crp2 – Pentaxin, Danio rerio

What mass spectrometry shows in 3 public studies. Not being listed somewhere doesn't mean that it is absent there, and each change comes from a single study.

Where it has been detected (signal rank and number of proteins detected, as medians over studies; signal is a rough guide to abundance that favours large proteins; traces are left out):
  eye — no. 400 of 2700 (1 study)
  sperm — no. 2000 of 4700 (1 study)
  larval trunk — no. 2600 of 5700 (1 study)